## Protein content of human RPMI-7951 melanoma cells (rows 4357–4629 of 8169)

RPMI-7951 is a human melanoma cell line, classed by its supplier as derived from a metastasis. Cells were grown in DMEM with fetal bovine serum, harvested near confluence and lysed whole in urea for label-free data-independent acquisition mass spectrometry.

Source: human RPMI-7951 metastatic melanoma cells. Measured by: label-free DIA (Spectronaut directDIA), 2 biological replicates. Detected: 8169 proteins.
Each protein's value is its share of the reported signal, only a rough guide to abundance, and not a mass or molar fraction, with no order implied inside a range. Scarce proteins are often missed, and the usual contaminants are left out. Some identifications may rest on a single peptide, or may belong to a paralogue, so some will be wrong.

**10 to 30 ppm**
* AAMP [Q13685]
* ABRAXAS2 [Q15018]
* AGL [P35573]
* AHNAK2 [Q8IVF2]
* AKT3 [Q9Y243]
* ALDH3B1 [P43353]
* ANKH [Q9HCJ1]
* ANTXR1 [Q9H6X2]
* AP4M1 [O00189]
* AP5Z1 [O43299]
* APP [P05067]
* ARAP1 [Q96P48]
* ARID2 [Q68CP9]
* ARIH2 [O95376]
* ARMC1 [Q9NVT9]
* ARMT1 [Q9H993]
* ARRB1 [P49407]
* ATF7 [P17544]
* BCAR1 [P56945]
* BCL10 [O95999]
* BCL7B [Q9BQE9]
* BLOC1S3 [Q6QNY0]
* BPHL [Q86WA6]
* BRD3 [Q15059]
* BRD8 [Q9H0E9]
* C1orf122 [Q6ZSJ8]
* CAV2 [P51636]
* CBX8 [Q9HC52]
* CDA [P32320]
* CDC123 [O75794]
* CDYL [Q9Y232]
* CEP170B [Q9Y4F5]
* CEP41 [Q9BYV8]
* CHMP2B [Q9UQN3]
* CLASP2 [O75122]
* CLCN7 [P51798]
* CLIP2 [Q9UDT6]
* CNOT11 [Q9UKZ1]
* COG3 [Q96JB2]
* COG6 [Q9Y2V7]
* COL5A3 [P25940]
* COLGALT2 [Q8IYK4]
* COPZ2 [Q9P299]
* CRTC1 [Q6UUV9]
* CRYZL1 [O95825]
* CUTC [Q9NTM9]
* CYP51A1 [Q16850]
* DDA1 [Q9BW61]
* DHX37 [Q8IY37]
* DNAJC1 [Q96KC8]
* DPCD [Q9BVM2]
* DPY19L1 [Q2PZI1]
* EEF1A2 [Q05639]
* EFNB1 [P98172]
* EGLN1 [Q9GZT9]
* ELOVL1 [Q9BW60]
* EPN2 [O95208]
* ERG28 [Q9UKR5]
* FAM133B [Q5BKY9]
* FAM184B [Q9ULE4]
* FNBP1 [Q96RU3]
* FUT8 [Q9BYC5]
* FZD7 [O75084]
* GAK [O14976]
* GEMIN4 [P57678]
* GGCX [P38435]
* GGPS1 [O95749]
* GINS1 [Q14691]
* GINS3 [Q9BRX5]
* GM2A [P17900]
* GNG7 [O60262]
* GNL2 [Q13823]
* GNPDA2 [Q8TDQ7]
* GOLGA1 [Q92805]
* GPATCH8 [Q9UKJ3]
* GPCPD1 [Q9NPB8]
* GPR107 [Q5VW38]
* GTF3C6 [Q969F1]
* GXYLT1 [Q4G148]
* HDAC3 [O15379]
* HDAC6 [Q9UBN7]
* HDAC7 [Q8WUI4]
* HMGN5 [P82970]
* HSDL1 [Q3SXM5]
* HSPA4L [O95757]
* IFRD1 [O00458]
* INTS2 [Q9H0H0]
* INTS6 [Q9UL03]
* INTS8 [Q75QN2]
* IRF9 [Q00978]
* IRS1 [P35568]
* ITFG1 [Q8TB96]
* ITGA5 [P08648]
* JAM3 [Q9BX67]
* JUND [P17535]
* JUP [P14923]
* KCT2 [Q8NC54]
* KEAP1 [Q14145]
* KIAA1143 [Q96AT1]
* KIAA1217 [Q5T5P2]
* KIF4A [O95239]
* KLHL11 [Q9NVR0]
* KYNU [Q16719]
* L2HGDH [Q9H9P8]
* LAMA5 [O15230]
* LARP6 [Q9BRS8]
* LITAF [Q99732]
* LONRF2 [Q1L5Z9]
* LRSAM1 [Q6UWE0]
* MAFF [Q9ULX9]
* MARCHF5 [Q9NX47]
* MBD1 [Q9UIS9]
* MDN1 [Q9NU22]
* MEA1 [Q16626]
* MED14 [O60244]
* MED20 [Q9H944]
* MED23 [Q9ULK4]
* MED24 [O75448]
* MED25 [Q71SY5]
* MED4 [Q9NPJ6]
* METTL16 [Q86W50]
* MIA2 [Q96PC5]
* MICAL3 [Q7RTP6]
* MLPH [Q9BV36]
* MOB2 [Q70IA6]
* MOCS2 [O96007]
* MORC3 [Q14149]
* MPDZ [O75970]
* MRPL52 [Q86TS9]
* MRPS17 [Q9Y2R5]
* MTMR9 [Q96QG7]
* NAA16 [Q6N069]
* NBL1 [P41271]
* NCDN [Q9UBB6]
* NDC80 [O14777]
* NF2 [P35240]
* NFYA [P23511]
* NGEF [Q8N5V2]
* NHEJ1 [Q9H9Q4]
* NKTR [P30414]
* NR3C1 [P04150]
* NSMCE1 [Q8WV22]
* NSMCE4A [Q9NXX6]
* NSRP1 [Q9H0G5]
* NUDT9 [Q9BW91]
* OCRL [Q01968]
* ODF2L [Q9ULJ1]
* ODR4 [Q5SWX8]
* OSBPL11 [Q9BXB4]
* PAGR1 [Q9BTK6]
* PAK4 [O96013]
* PANK2 [Q9BZ23]
* PANX1 [Q96RD7]
* PBX2 [P40425]
* PCM1 [Q15154]
* PDK3 [Q15120]
* PDLIM3 [Q53GG5]
* PHLDA1 [Q8WV24]
* PHRF1 [Q9P1Y6]
* PIP4K2C [Q8TBX8]
* PIP5K1A [Q99755]
* PKIG [Q9Y2B9]
* PMF1 [Q6P1K2]
* POLA2 [Q14181]
* POLR3A [O14802]
* POM121 [Q96HA1]
* POM121C [A8CG34]
* PPHLN1 [Q8NEY8]
* PRKAB1 [Q9Y478]
* PSMG3 [Q9BT73]
* PTPRA [P18433]
* PTPRD [P23468]
* PUDP [Q08623]
* RABEP2 [Q9H5N1]
* RBM6 [P78332]
* RDH14 [Q9HBH5]
* RFC1 [P35251]
* RFT1 [Q96AA3]
* RMC1 [Q96DM3]
* RMND1 [Q9NWS8]
* RNASEH2B [Q5TBB1]
* RNF7 [Q9UBF6]
* RPAP1 [Q9BWH6]
* RPIA [P49247]
* RPP25L [Q8N5L8]
* RRP7A [Q9Y3A4]
* RSBN1L [Q6PCB5]
* RSRC1 [Q96IZ7]
* RYBP [Q8N488]
* S100A1 [P23297]
* SAMD1 [Q6SPF0]
* SAP30 [O75446]
* SCLY [Q96I15]
* SCRN2 [Q96FV2]
* SDHAF4 [Q5VUM1]
* SEPTIN4 [O43236]
* SERINC1 [Q9NRX5]
* SFT2D2 [O95562]
* SGCD [Q92629]
* SHPK [Q9UHJ6]
* SLC25A40 [Q8TBP6]
* SLC30A9 [Q6PML9]
* SLC35F6 [Q8N357]
* SMAD4 [Q13485]
* SMC5 [Q8IY18]
* SMPD4 [Q9NXE4]
* SP1 [P08047]
* SP3 [Q02447]
* SPAG6 [O75602]
* SPAST [Q9UBP0]
* SPC25 [Q9HBM1]
* SPECC1 [Q5M775]
* SPRYD7 [Q5W111]
* STAT6 [P42226]
* STAU2 [Q9NUL3]
* STXBP2 [Q15833]
* SYNE3 [Q6ZMZ3]
* TAF6 [P49848]
* TBC1D13 [Q9NVG8]
* TBC1D2B [Q9UPU7]
* TBC1D9B [Q66K14]
* TBCEL [Q5QJ74]
* TBK1 [Q9UHD2]
* TDRKH [Q9Y2W6]
* TELO2 [Q9Y4R8]
* TERF2 [Q15554]
* TFB1M [Q8WVM0]
* TFB2M [Q9H5Q4]
* THNSL1 [Q8IYQ7]
* THTPA [Q9BU02]
* TIMM22 [Q9Y584]
* TLN2 [Q9Y4G6]
* TMA16 [Q96EY4]
* TMEM128 [Q5BJH2]
* TMEM167B [Q9NRX6]
* TMUB1 [Q9BVT8]
* TNFRSF10B [O14763]
* TOM1L1 [O75674]
* TOX2 [Q96NM4]
* TRADD [Q15628]
* TRAPPC1 [Q9Y5R8]
* TRAPPC2L [Q9UL33]
* TRPV4 [Q9HBA0]
* TRRAP [Q9Y4A5]
* TSPAN31 [Q12999]
* TTC27 [Q6P3X3]
* TTC38 [Q5R3I4]
* TTC9C [Q8N5M4]
* TTI1 [O43156]
* UBE2C [O00762]
* UBE2G1 [P62253]
* UBE2J1 [Q9Y385]
* UBL7 [Q96S82]
* UBR1 [Q8IWV7]
* UNC119B [A6NIH7]
* UNG [P13051]
* UQCC3 [Q6UW78]
* USF2 [Q15853]
* USP13 [Q92995]
* USP28 [Q96RU2]
* VGLL4 [Q14135]
* VPS13C [Q709C8]
* VPS18 [Q9P253]
* VPS36 [Q86VN1]
* VPS51 [Q9UID3]
* WDR44 [Q5JSH3]
* XPO6 [Q96QU8]
* YPEL5 [P62699]
* ZC3H7B [Q9UGR2]
* ZHX3 [Q9H4I2]
* ZMYM2 [Q9UBW7]
* ZMYM3 [Q14202]
* ZMYM4 [Q5VZL5]